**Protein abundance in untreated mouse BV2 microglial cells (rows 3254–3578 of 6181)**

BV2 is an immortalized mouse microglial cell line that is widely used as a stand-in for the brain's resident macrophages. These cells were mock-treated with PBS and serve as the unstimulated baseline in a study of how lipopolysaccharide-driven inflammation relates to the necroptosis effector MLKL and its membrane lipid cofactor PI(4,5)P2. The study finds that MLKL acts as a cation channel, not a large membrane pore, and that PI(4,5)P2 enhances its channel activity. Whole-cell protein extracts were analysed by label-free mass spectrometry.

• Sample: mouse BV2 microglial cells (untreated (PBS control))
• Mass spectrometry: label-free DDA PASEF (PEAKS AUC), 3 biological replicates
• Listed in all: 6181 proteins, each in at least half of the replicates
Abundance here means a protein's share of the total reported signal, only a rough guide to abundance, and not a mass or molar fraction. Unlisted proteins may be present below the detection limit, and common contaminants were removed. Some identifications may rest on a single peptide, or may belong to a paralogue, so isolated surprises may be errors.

3254. Cdk8, Cyclin-dependent kinase 8 | 34 ppm
3255. Obi1, ORC ubiquitin ligase 1 | 34 ppm
3256. Ireb2, Iron-responsive element-binding protein 2 | 34 ppm
3257. Usp34, Ubiquitin carboxyl-terminal hydrolase 34 | 34 ppm
3258. Sugp1, SURP and G-patch domain-containing protein 1 | 34 ppm
3259. Slc7a6os, Probable RNA polymerase II nuclear localization protein SLC7A6OS | 34 ppm
3260. Kat7, Histone acetyltransferase KAT7 | 34 ppm
3261. Rbbp5, Retinoblastoma-binding protein 5 | 34 ppm
3262. Coasy, Bifunctional coenzyme A synthase | 34 ppm
3263. Itsn2, Intersectin-2 | 34 ppm
3264. Apool, MICOS complex subunit Mic27 | 34 ppm
3265. Spen, Msx2-interacting protein | 34 ppm
3266. Lztfl1, Leucine zipper transcription factor-like protein 1 | 34 ppm
3267. Txnrd2, Thioredoxin reductase 2, mitochondrial | 34 ppm
3268. Tnfaip8, Tumor necrosis factor alpha-induced protein 8 | 34 ppm
3269. Cds2, Phosphatidate cytidylyltransferase 2 | 34 ppm
3270. Brd9, Bromodomain-containing protein 9 | 34 ppm
3271. Ndc80, Kinetochore protein NDC80 homolog | 34 ppm
3272. Eefsec, Selenocysteine-specific elongation factor | 34 ppm
3273. Rnf40, E3 ubiquitin-protein ligase BRE1B | 34 ppm
3274. Mrpl46, Large ribosomal subunit protein mL46 | 34 ppm
3275. Dhrs13, Dehydrogenase/reductase SDR family member 13 | 34 ppm
3276. Cep43, Centrosomal protein 43 | 34 ppm
3277. Dtx3l, E3 ubiquitin-protein ligase DTX3L | 34 ppm
3278. Itgav, Integrin alpha-V | 34 ppm
3279. Arhgap19, Rho GTPase-activating protein 19 | 34 ppm
3280. Elp5, Elongator complex protein 5 | 34 ppm
3281. Hgh1, Protein HGH1 homolog | 34 ppm
3282. Med28, Mediator of RNA polymerase II transcription subunit 28 | 34 ppm
3283. Znf574, Zinc finger protein 574 | 34 ppm
3284. Polr3e, DNA-directed RNA polymerase III subunit RPC5 | 34 ppm
3285. Esyt2, Extended synaptotagmin-2 | 34 ppm
3286. Ncoa3, Nuclear receptor coactivator 3 | 34 ppm
3287. Mrpl19, Large ribosomal subunit protein bL19m | 34 ppm
3288. Commd9, COMM domain-containing protein 9 | 34 ppm
3289. Efl1, Elongation factor-like GTPase 1 | 34 ppm
3290. Pdlim7, PDZ and LIM domain protein 7 | 34 ppm
3291. Nelfb, Negative elongation factor B | 34 ppm
3292. Polr2j, DNA-directed RNA polymerase II subunit RPB11 | 34 ppm
3293. Map2k7, Dual specificity mitogen-activated protein kinase kinase 7 | 34 ppm
3294. Rnf6, E3 ubiquitin-protein ligase RNF6 | 34 ppm
3295. Ly9, T-lymphocyte surface antigen Ly-9 | 34 ppm
3296. Dcaf7, DDB1- and CUL4-associated factor 7 | 34 ppm
3297. Ncbp2, Nuclear cap-binding protein subunit 2 | 34 ppm
3298. Gpatch3, G patch domain-containing protein 3 | 33 ppm
3299. Ppip5k2, Inositol hexakisphosphate and diphosphoinositol-pentakisphosphate kinase 2 | 33 ppm
3300. Klhl22, Kelch-like protein 22 | 33 ppm
3301. Gsdmdc1 | 33 ppm
3302. Pik3c3, Phosphatidylinositol 3-kinase catalytic subunit type 3 | 33 ppm
3303. Ube3c, Ubiquitin-protein ligase E3C | 33 ppm
3304. Rps6kb1, Ribosomal protein S6 kinase beta-1 | 33 ppm
3305. Gnpda1, Glucosamine-6-phosphate deaminase 1 | 33 ppm
3306. Sh3bgrl2, SH3 domain-binding glutamic acid-rich-like protein 2 | 33 ppm
3307. Cpne3, Copine-3 | 33 ppm
3308. Pdlim2, PDZ and LIM domain protein 2 | 33 ppm
3309. Ascc2, Activating signal cointegrator 1 complex subunit 2 | 33 ppm
3310. Rad23a, UV excision repair protein RAD23 homolog A | 33 ppm
3311. Ankzf1, tRNA endonuclease ANKZF1 | 33 ppm
3312. Gmppa, Mannose-1-phosphate guanylyltransferase regulatory subunit alpha | 33 ppm
3313. Rnf20, E3 ubiquitin-protein ligase BRE1A | 33 ppm
3314. Zcchc8, Zinc finger CCHC domain-containing protein 8 | 33 ppm
3315. Hddc2, 5'-deoxynucleotidase HDDC2 | 33 ppm
3316. Itpr2, Inositol 1,4,5-trisphosphate-gated calcium channel ITPR2 | 33 ppm
3317. Nmi, N-myc-interactor | 33 ppm
3318. Yipf5, Protein YIPF5 | 33 ppm
3319. Lrba, Lipopolysaccharide-responsive and beige-like anchor protein | 33 ppm
3320. Pigb, GPI alpha-1,2-mannosyltransferase 3 | 33 ppm
3321. Cox16, Cytochrome c oxidase assembly protein COX16 homolog, mitochondrial | 33 ppm
3322. Endog, Endonuclease G, mitochondrial | 33 ppm
3323. Rwdd4, RWD domain-containing protein 4 | 33 ppm
3324. Btbd1, BTB/POZ domain-containing protein 1 | 33 ppm
3325. Zwint, Outer kinetochore KNL1 complex subunit ZWINT | 33 ppm
3326. Zfand5, AN1-type zinc finger protein 5 | 33 ppm
3327. Nusap1, Nucleolar and spindle-associated protein 1 | 33 ppm
3328. Zmym4, Zinc finger MYM-type protein 4 | 33 ppm
3329. Msra, Mitochondrial peptide methionine sulfoxide reductase | 33 ppm
3330. Afg1l, AFG1-like ATPase | 33 ppm
3331. Gse1, Genetic suppressor element 1 | 33 ppm
3332. Emc2, ER membrane protein complex subunit 2 | 33 ppm
3333. Taf6l, TAF6-like RNA polymerase II p300/CBP-associated factor-associated factor 65 kDa subunit 6L | 33 ppm
3334. Ccdc90b, Coiled-coil domain-containing protein 90B, mitochondrial | 33 ppm
3335. Cdc40, Pre-mRNA-processing factor 17 | 33 ppm
3336. Scyl2, SCY1-like protein 2 | 33 ppm
3337. Chaf1b, Chromatin assembly factor 1 subunit B | 33 ppm
3338. Ecsit, Evolutionarily conserved signaling intermediate in Toll pathway, mitochondrial | 33 ppm
3339. Marcks, Myristoylated alanine-rich C-kinase substrate | 33 ppm
3340. Poglut2, Protein O-glucosyltransferase 2 | 32 ppm
3341. Ndufb6, NADH dehydrogenase [ubiquinone] 1 beta subcomplex subunit 6 | 32 ppm
3342. Prpf38a, Pre-mRNA-splicing factor 38A | 32 ppm
3343. Mib1, E3 ubiquitin-protein ligase MIB1 | 32 ppm
3344. Bicd2, Protein bicaudal D homolog 2 | 32 ppm
3345. Osbpl9, Oxysterol-binding protein-related protein 9 | 32 ppm
3346. Sypl1, Synaptophysin-like protein 1 | 32 ppm
3347. Rbm33, RNA-binding protein 33 | 32 ppm
3348. Tdrd3, Tudor domain-containing protein 3 | 32 ppm
3349. Taf6, Transcription initiation factor TFIID subunit 6 | 32 ppm
3350. Pnpo, Pyridoxine-5'-phosphate oxidase | 32 ppm
3351. Pms2, Mismatch repair endonuclease PMS2 | 32 ppm
3352. Rpap1, RNA polymerase II-associated protein 1 | 32 ppm
3353. Tlr13, Toll-like receptor 13 | 32 ppm
3354. Soga1 | 32 ppm
3355. Grhpr, Glyoxylate reductase/hydroxypyruvate reductase | 32 ppm
3356. Apip, Methylthioribulose-1-phosphate dehydratase | 32 ppm
3357. Xrcc5, X-ray repair cross-complementing protein 5 | 32 ppm
3358. Hspa13, Heat shock 70 kDa protein 13 | 32 ppm
3359. Impa2, Inositol monophosphatase 2 | 32 ppm
3360. Snx8, Sorting nexin-8 | 32 ppm
3361. Ccdc12, Coiled-coil domain-containing protein 12 | 32 ppm
3362. Myh4, Myosin-4 | 32 ppm
3363. Matk, Megakaryocyte-associated tyrosine-protein kinase | 32 ppm
3364. Ints3, Integrator complex subunit 3 | 32 ppm
3365. Rgs19, Regulator of G-protein signaling 19 | 32 ppm
3366. Kcmf1, E3 ubiquitin-protein ligase KCMF1 | 32 ppm
3367. Sting1, Stimulator of interferon genes protein | 32 ppm
3368. Mvd, Diphosphomevalonate decarboxylase | 32 ppm
3369. Mrpl53, Large ribosomal subunit protein mL53 | 32 ppm
3370. Uck1, Uridine-cytidine kinase 1 | 32 ppm
3371. Lcor, Ligand-dependent corepressor | 32 ppm
3372. Wdr59, GATOR2 complex protein WDR59 | 32 ppm
3373. Ube2g1, Ubiquitin-conjugating enzyme E2 G1 | 32 ppm
3374. Oxnad1, Oxidoreductase NAD-binding domain-containing protein 1 | 32 ppm
3375. Zgpat, Zinc finger CCCH-type with G patch domain-containing protein | 32 ppm
3376. Abhd12, Lysophosphatidylserine lipase ABHD12 | 32 ppm
3377. Eif2d, Eukaryotic translation initiation factor 2D | 32 ppm
3378. Gtse1, G2 and S phase-expressed protein 1 | 32 ppm
3379. Cox7c, Cytochrome c oxidase subunit 7C, mitochondrial | 32 ppm
3380. Sra1, Steroid receptor RNA activator 1 | 32 ppm
3381. Strn4, Striatin-4 | 32 ppm
3382. Cyfip2, Cytoplasmic FMR1-interacting protein 2 | 32 ppm
3383. Mob4, MOB-like protein phocein | 32 ppm
3384. Ermn, Ermin | 32 ppm
3385. Uap1, UDP-N-acetylhexosamine pyrophosphorylase | 32 ppm
3386. Slc25a24, Mitochondrial adenyl nucleotide antiporter SLC25A24 | 32 ppm
3387. Znf598, E3 ubiquitin-protein ligase ZNF598 | 32 ppm
3388. Sptan1, Spectrin alpha chain, non-erythrocytic 1 | 32 ppm
3389. Scyl1, N-terminal kinase-like protein | 32 ppm
3390. Dhx8, ATP-dependent RNA helicase DHX8 | 32 ppm
3391. Cd5, T-cell surface glycoprotein CD5 | 32 ppm
3392. Zwilch, Protein zwilch homolog | 32 ppm
3393. Unc119, Protein unc-119 homolog A | 32 ppm
3394. Sec24a, Protein transport protein Sec24A | 32 ppm
3395. Retsat, All-trans-retinol 13,14-reductase | 31 ppm
3396. Sucla2, Succinate--CoA ligase [ADP-forming] subunit beta, mitochondrial | 31 ppm
3397. Mia3, Transport and Golgi organization protein 1 homolog | 31 ppm
3398. Xpo6, Exportin-6 | 31 ppm
3399. Lsm5, U6 snRNA-associated Sm-like protein LSm5 | 31 ppm
3400. Hbs1l, HBS1-like protein | 31 ppm
3401. Arhgap10, Rho GTPase-activating protein 10 | 31 ppm
3402. Dock6, Dedicator of cytokinesis protein 6 | 31 ppm
3403. Ndufs8, NADH dehydrogenase [ubiquinone] iron-sulfur protein 8, mitochondrial | 31 ppm
3404. Lmf2, Lipase maturation factor 2 | 31 ppm
3405. Med10, Mediator of RNA polymerase II transcription subunit 10 | 31 ppm
3406. Urod, Uroporphyrinogen decarboxylase | 31 ppm
3407. Selenoh, Selenoprotein H | 31 ppm
3408. Hexim2, Protein HEXIM2 | 31 ppm
3409. Ndufaf7, Protein arginine methyltransferase NDUFAF7, mitochondrial | 31 ppm
3410. Erc1, ELKS/Rab6-interacting/CAST family member 1 | 31 ppm
3411. Ccna2, Cyclin-A2 | 31 ppm
3412. Cebpb, CCAAT/enhancer-binding protein beta | 31 ppm
3413. Hspb7, Heat shock protein beta-7 | 31 ppm
3414. Thada, tRNA (32-2'-O)-methyltransferase regulator THADA | 31 ppm
3415. Dlg2, Disks large homolog 2 | 31 ppm
3416. Mark2, Serine/threonine-protein kinase MARK2 | 31 ppm
3417. Def6, Differentially expressed in FDCP 6 | 31 ppm
3418. Trmt1, tRNA (guanine(26)-N(2))-dimethyltransferase | 31 ppm
3419. Smarcal1, SWI/SNF-related matrix-associated actin-dependent regulator of chromatin subfamily A-like protein 1 | 31 ppm
3420. Dock8, Dedicator of cytokinesis protein 8 | 31 ppm
3421. Apaf1, Apoptotic protease-activating factor 1 | 31 ppm
3422. Ints9, Integrator complex subunit 9 | 31 ppm
3423. Derl2, Derlin-2 | 31 ppm
3424. Fkbp15, FK506-binding protein 15 | 31 ppm
3425. Med1, Mediator of RNA polymerase II transcription subunit 1 | 31 ppm
3426. Ebp, 3-beta-hydroxysteroid-Delta(8),Delta(7)-isomerase | 31 ppm
3427. Phf5a, PHD finger-like domain-containing protein 5A | 31 ppm
3428. Mrpl2, Large ribosomal subunit protein uL2m | 31 ppm
3429. Exoc3, Exocyst complex component 3 | 31 ppm
3430. Gle1, mRNA export factor GLE1 | 31 ppm
3431. Prkd2, Serine/threonine-protein kinase D2 | 31 ppm
3432. Gk2, Glycerol kinase 2 | 31 ppm
3433. Ptpn11, Tyrosine-protein phosphatase non-receptor type 11 | 31 ppm
3434. Ell2, RNA polymerase II elongation factor ELL2 | 31 ppm
3435. Coa3, Cytochrome c oxidase assembly factor 3 homolog, mitochondrial | 31 ppm
3436. Skor1, SKI family transcriptional corepressor 1 | 31 ppm
3437. Fastkd5, FAST kinase domain-containing protein 5, mitochondrial | 31 ppm
3438. Gpatch11, G patch domain-containing protein 11 | 31 ppm
3439. Pisd, Phosphatidylserine decarboxylase proenzyme, mitochondrial | 31 ppm
3440. Ncstn, Nicastrin | 31 ppm
3441. Ldhb, L-lactate dehydrogenase B chain | 31 ppm
3442. Prkab1, 5'-AMP-activated protein kinase subunit beta-1 | 30 ppm
3443. Rragd, Ras-related GTP-binding protein D | 30 ppm
3444. Foxj3, Forkhead box protein J3 | 30 ppm
3445. Dab2ip, Disabled homolog 2-interacting protein | 30 ppm
3446. Znf771, Zinc finger protein 771 | 30 ppm
3447. Znf280c, Zinc finger protein 280C | 30 ppm
3448. Synj2, Synaptojanin-2 | 30 ppm
3449. Cog7, Conserved oligomeric Golgi complex subunit 7 | 30 ppm
3450. Mefv, Pyrin | 30 ppm
3451. Camk2a, Calcium/calmodulin-dependent protein kinase type II subunit alpha | 30 ppm
3452. Nubp2, Cytosolic Fe-S cluster assembly factor NUBP2 | 30 ppm
3453. Cybc1, Cytochrome b-245 chaperone 1 | 30 ppm
3454. Cwc15, Spliceosome-associated protein CWC15 homolog | 30 ppm
3455. Babam1, BRISC and BRCA1-A complex member 1 | 30 ppm
3456. Smim4 | 30 ppm
3457. Ell, RNA polymerase II elongation factor ELL | 30 ppm
3458. Tmem164, Transmembrane protein 164 | 30 ppm
3459. Heatr5b, HEAT repeat-containing protein 5B | 30 ppm
3460. Enoph1, Enolase-phosphatase E1 | 30 ppm
3461. Tmem70, Transmembrane protein 70, mitochondrial | 30 ppm
3462. Nrde2, Nuclear exosome regulator NRDE2 | 30 ppm
3463. Ripk3, Receptor-interacting serine/threonine-protein kinase 3 | 30 ppm
3464. Amdhd2, N-acetylglucosamine-6-phosphate deacetylase | 30 ppm
3465. Tatdn1, Deoxyribonuclease TATDN1 | 30 ppm
3466. Smg9, Nonsense-mediated mRNA decay factor SMG9 | 30 ppm
3467. Map4k4, Mitogen-activated protein kinase kinase kinase kinase 4 | 30 ppm
3468. Prune1, Exopolyphosphatase PRUNE1 | 30 ppm
3469. Phip, PH-interacting protein | 30 ppm
3470. Ahcyl1, S-adenosylhomocysteine hydrolase-like protein 1 | 30 ppm
3471. Ethe1, Persulfide dioxygenase ETHE1, mitochondrial | 30 ppm
3472. Mphosph6, M-phase phosphoprotein 6 | 30 ppm
3473. Dst, Dystonin | 30 ppm
3474. Rabl3, Rab-like protein 3 | 30 ppm
3475. Txndc2, Thioredoxin domain-containing protein 2 | 30 ppm
3476. Kif3b, Kinesin-like protein KIF3B | 30 ppm
3477. Fmn1, Formin-1 | 30 ppm
3478. Rpusd2, Pseudouridylate synthase RPUSD2 | 30 ppm
3479. Ugt1a7, UDP-glucuronosyltransferase 1A7 | 30 ppm
3480. Pkn1, Serine/threonine-protein kinase N1 | 30 ppm
3481. Fxyd5, FXYD domain-containing ion transport regulator 5 | 30 ppm
3482. Cmc1, COX assembly mitochondrial protein homolog | 30 ppm
3483. Dtnbp1, Dysbindin | 30 ppm
3484. Gtf2h1, General transcription factor IIH subunit 1 | 30 ppm
3485. Map4k1, Mitogen-activated protein kinase kinase kinase kinase 1 | 30 ppm
3486. D8Ertd738e, Leydig cell tumor 10 kDa protein homolog | 30 ppm
3487. Ints14, Integrator complex subunit 14 | 30 ppm
3488. Commd8, COMM domain-containing protein 8 | 30 ppm
3489. Tyw5, tRNA wybutosine-synthesizing protein 5 | 30 ppm
3490. Cnot7, CCR4-NOT transcription complex subunit 7 | 30 ppm
3491. Cers5, Ceramide synthase 5 | 30 ppm
3492. Creld2, Protein disulfide isomerase Creld2 | 29 ppm
3493. Polr2d, DNA-directed RNA polymerase II subunit RPB4 | 29 ppm
3494. Gabarapl2, Gamma-aminobutyric acid receptor-associated protein-like 2 | 29 ppm
3495. Mgat2, Alpha-1,6-mannosyl-glycoprotein 2-beta-N-acetylglucosaminyltransferase | 29 ppm
3496. Noa1, Nitric oxide-associated protein 1 | 29 ppm
3497. Mrpl32, Large ribosomal subunit protein bL32m | 29 ppm
3498. Tlk2, Serine/threonine-protein kinase tousled-like 2 | 29 ppm
3499. Pex3, Peroxisomal biogenesis factor 3 | 29 ppm
3500. Cenpc, Centromere protein C | 29 ppm
3501. Ppp3r1, Calcineurin subunit B type 1 | 29 ppm
3502. Usp47, Ubiquitin carboxyl-terminal hydrolase 47 | 29 ppm
3503. Ppih, Peptidyl-prolyl cis-trans isomerase H | 29 ppm
3504. Pgm5, Phosphoglucomutase-like protein 5 | 29 ppm
3505. Pdpk1, 3-phosphoinositide-dependent protein kinase 1 | 29 ppm
3506. Tfe3, Transcription factor E3 | 29 ppm
3507. Aen, Apoptosis-enhancing nuclease | 29 ppm
3508. Rars2, Probable arginine--tRNA ligase, mitochondrial | 29 ppm
3509. Evi5, Ecotropic viral integration site 5 protein | 29 ppm
3510. Ints10, Integrator complex subunit 10 | 29 ppm
3511. Ech1, Delta(3,5)-Delta(2,4)-dienoyl-CoA isomerase, mitochondrial | 29 ppm
3512. Prorsd1, Prolyl-tRNA synthetase associated domain-containing protein 1 | 29 ppm
3513. Pcca, Propionyl-CoA carboxylase alpha chain, mitochondrial | 29 ppm
3514. Ptpmt1, Phosphatidylglycerophosphatase and protein-tyrosine phosphatase 1 | 29 ppm
3515. Gpatch8, G patch domain-containing protein 8 | 29 ppm
3516. Tyw1, S-adenosyl-L-methionine-dependent tRNA 4-demethylwyosine synthase TYW1 | 29 ppm
3517. Camk2d, Calcium/calmodulin-dependent protein kinase type II subunit delta | 29 ppm
3518. Cdkn2aipnl, CDKN2AIP N-terminal-like protein | 29 ppm
3519. Hs2st1, Heparan sulfate 2-O-sulfotransferase 1 | 29 ppm
3520. Phf23, PHD finger protein 23 | 29 ppm
3521. Mrpl16, Large ribosomal subunit protein uL16m | 29 ppm
3522. Med22, Mediator of RNA polymerase II transcription subunit 22 | 29 ppm
3523. Psen2, Presenilin-2 | 29 ppm
3524. Tbcel, Tubulin-specific chaperone cofactor E-like protein | 29 ppm
3525. Fkbp1a, Peptidyl-prolyl cis-trans isomerase FKBP1A | 29 ppm
3526. Ankrd44, Serine/threonine-protein phosphatase 6 regulatory ankyrin repeat subunit B | 29 ppm
3527. Zbtb7a, Zinc finger and BTB domain-containing protein 7A | 29 ppm
3528. Focad, Focadhesin | 29 ppm
3529. Lars2, Probable leucine--tRNA ligase, mitochondrial | 29 ppm
3530. Atg13, Autophagy-related protein 13 | 29 ppm
3531. Ncor1, Nuclear receptor corepressor 1 | 29 ppm
3532. Csnk1e, Casein kinase I isoform epsilon | 29 ppm
3533. Med24, Mediator of RNA polymerase II transcription subunit 24 | 29 ppm
3534. Urm1, Ubiquitin-related modifier 1 | 29 ppm
3535. Sirt1, NAD-dependent protein deacetylase sirtuin-1 | 29 ppm
3536. Nelfa, Negative elongation factor A | 29 ppm
3537. Sirt2, NAD-dependent protein deacetylase sirtuin-2 | 29 ppm
3538. Ncapg2, Condensin-2 complex subunit G2 | 29 ppm
3539. Dtymk, Thymidylate kinase | 29 ppm
3540. Gnal, Guanine nucleotide-binding protein G(olf) subunit alpha | 29 ppm
3541. Zc3hc1, Zinc finger C3HC-type protein 1 | 29 ppm
3542. Dpy30, Protein dpy-30 homolog | 29 ppm
3543. Prrc2b, Protein PRRC2B | 29 ppm
3544. Wls, Protein wntless homolog | 29 ppm
3545. Prpsap1, Phosphoribosyl pyrophosphate synthase-associated protein 1 | 29 ppm
3546. Myo10, Unconventional myosin-X | 29 ppm
3547. Sh3glb2, Endophilin-B2 | 29 ppm
3548. Ikbip, Inhibitor of nuclear factor kappa-B kinase-interacting protein | 28 ppm
3549. Mcts1, Malignant T-cell-amplified sequence 1 | 28 ppm
3550. Sun2, SUN domain-containing protein 2 | 28 ppm
3551. Plau, Urokinase-type plasminogen activator | 28 ppm
3552. Plpp1, Phospholipid phosphatase 1 | 28 ppm
3553. Hmgn1, Non-histone chromosomal protein HMG-14 | 28 ppm
3554. Eif4enif1, Eukaryotic translation initiation factor 4E transporter | 28 ppm
3555. Gnptab, N-acetylglucosamine-1-phosphotransferase subunits alpha/beta | 28 ppm
3556. Rufy1, RUN and FYVE domain-containing protein 1 | 28 ppm
3557. Oas2, 2'-5'-oligoadenylate synthase 2 | 28 ppm
3558. Kntc1, Kinetochore-associated protein 1 | 28 ppm
3559. Rbis, Ribosomal biogenesis factor | 28 ppm
3560. Vipas39, Spermatogenesis-defective protein 39 homolog | 28 ppm
3561. Mavs, Mitochondrial antiviral-signaling protein | 28 ppm
3562. Acot8, Acyl-coenzyme A thioesterase 8 | 28 ppm
3563. Dph1, 2-(3-amino-3-carboxypropyl)histidine synthase subunit 1 | 28 ppm
3564. Gfer, FAD-linked sulfhydryl oxidase ALR | 28 ppm
3565. Fars2, Phenylalanine--tRNA ligase, mitochondrial | 28 ppm
3566. Cdk6, Cyclin-dependent kinase 6 | 28 ppm
3567. Mrps17, Small ribosomal subunit protein uS17m | 28 ppm
3568. Mettl3, N(6)-adenosine-methyltransferase catalytic subunit METTL3 | 28 ppm
3569. Coq5, 2-methoxy-6-polyprenyl-1,4-benzoquinol methylase, mitochondrial | 28 ppm
3570. Anapc5, Anaphase-promoting complex subunit 5 | 28 ppm
3571. Abca13, ATP-binding cassette sub-family A member 13 | 28 ppm
3572. Hspa1l, Heat shock 70 kDa protein 1-like | 28 ppm
3573. Mcat, Malonyl-CoA-acyl carrier protein transacylase, mitochondrial | 28 ppm
3574. Cep350, Centrosome-associated protein 350 | 28 ppm
3575. Nit1, Deaminated glutathione amidase | 28 ppm
3576. Ncapd3, Condensin-2 complex subunit D3 | 28 ppm
3577. Strbp, Spermatid perinuclear RNA-binding protein | 28 ppm
3578. Ndufaf4, NADH dehydrogenase [ubiquinone] 1 alpha subcomplex assembly factor 4 | 28 ppm